# Abcc5 – ATP-binding cassette sub-family C member 5 in Mus musculus

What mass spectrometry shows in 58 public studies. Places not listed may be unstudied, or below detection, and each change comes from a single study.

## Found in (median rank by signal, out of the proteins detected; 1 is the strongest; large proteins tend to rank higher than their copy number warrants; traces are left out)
* hepatoma cells | rank 1000 of 8600 (1 study)
* alveolar macrophages | rank 830 of 4000 (1 study)
* cortical astrocytes | rank 1900 of 6500 (1 study)
* MIN6 cells | rank 2200 of 8300 (1 study)
* kidney glomerulus | rank 2400 of 8800 (1 study)
* MH22a cells | rank 2200 of 6300 (1 study)
* pancreatic cancer cells | rank 2500 of 7100 (1 study)
* N9 microglia | rank 2500 of 6300 (1 study)
* Hepa 1-6 cells | rank 3100 of 7800 (1 study)
* NSC-34 cells | rank 2800 of 6300 (1 study)
* KPK cells | rank 2100 of 3700 (1 study)
* Y1 cells | rank 2100 of 3400 (1 study)
* mini-oocytes | rank 3000 of 6000 (1 study)
* Th17 cells | rank 3100 of 6000 (1 study)
* C2C12 cells | rank 3500 of 7200 (1 study)
* NIH-3T3 cells | rank 3500 of 6800 (1 study)
* peritoneal mast cells | rank 2900 of 4700 (1 study)
* pancreatic cancer organoids | rank 3100 of 5100 (1 study)
* dorsal root ganglion | rank 3900 of 7900 (3 studies, 3000 to 4700)
* ML-1 cells | rank 3800 of 7100 (1 study)
* embryonic fibroblasts | rank 4100 of 8000 (4 studies, 3100 to 5700)
* embryonic stem cells | rank 4000 of 6800 (3 studies, 3800 to 4500)
* B16-F10 cells | rank 4200 of 7400 (1 study)
* Neuro-2a cells | rank 4400 of 7200 (2 studies, 3900 to 4800)
* bone marrow-derived macrophages | rank 4700 of 8000 (2 studies, 4100 to 5300)
* hippocampus | rank 5000 of 8400 (1 study)
* bone marrow | rank 4300 of 6200 (1 study)
* cortex | rank 4500 of 6700 (1 study)
* stomach | rank 4700 of 7100 (1 study)
* podocytes | rank 5000 of 7400 (1 study)
* lung | rank 5400 of 8300 (2 studies, 4500 to 6200)
* spinal cord macrophages | rank 5500 of 8400 (1 study)
* subcutaneous adipose tissue | rank 5900 of 8700 (1 study)
* visceral adipose tissue | rank 6000 of 8700 (1 study)
* brain | rank 6400 of 9700 (2 studies, 6300 to 6500)
* glomeruli | rank 6400 of 9700 (1 study)

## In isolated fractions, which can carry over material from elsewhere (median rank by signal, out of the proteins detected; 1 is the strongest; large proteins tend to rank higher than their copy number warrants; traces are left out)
* embryonic stem cells, cell surface | rank 82 of 1000 (1 study)
* M1 myeloid leukemia cells, cell surface | rank 130 of 800 (1 study)
* dermal microvascular endothelial cells, extracellular vesicles | rank 780 of 3300 (1 study)

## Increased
* splenic CD23+ B cells from mice, purified and stimulated in vitro | TLR9 ligand added vs none, in wild-type B cells stimulated with anti-IgM and anti-CD40 | 1.4x (n=4)
* splenic CD23+ B cells from mice, purified and stimulated in vitro | TLR9 ligand added vs none, in Rock1 knockout B cells stimulated with anti-IgM and anti-CD40 | 1.4x (n=4)
* membrane fraction of bone marrow cells from INR leukemic mice co-cultured with bone marrow endothelial cells | Compound 27 Elovl1 inhibitor (7 days) vs vehicle | 1.7x (n=3)
* mouse EPP2 pancreatic cancer cells with doxycycline-induced Cas9 | Elp3 knockout vs control, both with 50 nM rapamycin | 1.7x (n=5)
* immortalized adult-derived mouse microglial (IMG) cells | LPS (24 h) vs untreated, in wild type cells | 2.3x (n=3)
* immortalized adult-derived mouse microglial (IMG) cells | LPS (24 h) vs untreated, in Kdm5b knockout cells | 1.9x (n=3)
* quiescent primary lung fibroblasts from mice, grown to confluence in culture | 32 °C vs 37 °C, both in 350 mOsm/l medium | 1.5x (n=2)
* mouse macrophages in culture | Neisseria OMVs (50 µg/mL, 24 h) vs PBS | 3.1x (n=3)
* macrophages differentiated in culture from mouse Hoxb8 progenitors with M-CSF | LPS (100 ng/ml, 24 h) vs untrained | 3x (n=4)
* macrophages differentiated in culture from mouse Hoxb8 progenitors with M-CSF | poly(I:C) (10 µg/ml, 24 h) vs untrained | 2x (n=4)
* mouse embryonic fibroblast (MEF) cells | osmotic stress (sucrose 450 mosm/L, 24 h) vs control medium, both mock transfected | 4.3x (n=5)
* mouse embryonic fibroblast (MEF) cells | osmotic stress (sucrose 450 mosm/L, 24 h) vs control medium, both Bpgm knockdown | 3.7x (n=5)
* mouse MH22a hepatoma cells | tirapazamine-resistant subline (kept in 5 µM tirapazamine) vs parental line | 1.4x (n=3)
* sorted blood reticulocytes of mice | Maea conditional knockout vs wild type | 3x (n=3)

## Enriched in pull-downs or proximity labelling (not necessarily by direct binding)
* biotinylated proteins captured from hippocampal CA1 pyramidal neurons of mice | PSD95 intrabody-TurboID vs control TurboID, AppNL-G-F mice, 6 months | quantified only in APP 6m PSD95 (n=4)
* biotinylated proteins captured from hippocampal CA1 of mice | PSD95-TurboID in stratum radiatum vs control TurboID | quantified only in Stratum radiatum (n=4)
* anti-HA lysosome immunoprecipitates from mouse Neuro-2a neuroblastoma cells | TMEM192-3xHA anti-HA LysoIP vs untagged background, cells expressing human APOE3 | 22x (n=3)
* anti-HA lysosome immunoprecipitates from mouse Neuro-2a neuroblastoma cells | TMEM192-3xHA anti-HA LysoIP vs untagged background, cells expressing human APOE4 | 9.3x (n=3)

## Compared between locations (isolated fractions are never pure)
* Mus musculus | dorsal spinal cord vs dorsal root ganglia | 3.6x lower (n=6)

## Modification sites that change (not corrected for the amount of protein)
* S43 phosphorylation (Q9R1X5): mouse Ba/F3 pro-B cells expressing JAK2 | JAK2 V617F vs wild-type JAK2, both untreated | quantified only in WT untreated (n=4)
* S43 phosphorylation (Q9R1X5): quiescent primary lung fibroblasts from mice, grown to confluence in culture | 450 mOsm/l medium vs 350 mOsm/l control, both at 37 °C | 1.5x higher (n=2)
* S43 phosphorylation (Q9R1X5): quiescent primary lung fibroblasts from mice, grown to confluence in culture | 32 °C vs 37 °C, both in 350 mOsm/l medium | 1.6x higher (n=2)
* S43 phosphorylation (Q9R1X5): mouse NMuMG mammary epithelial cells stably expressing the indicated construct | Fgfr2 lacking exon 18 overexpression vs GFP | 1.6x lower (n=4)
* S553 phosphorylation (Q9R1X5): ULK1/ULK2 double knockout mouse embryonic fibroblasts | HBSS starvation (1 h) vs fed DMEM, in ULK1-re-expressing cells | 1.6x higher (n=5)
* S553 phosphorylation (Q9R1X5): ULK1/ULK2 double knockout mouse embryonic fibroblasts | human ULK1 re-expression vs vector control, both starved in HBSS | 5x higher (n=5)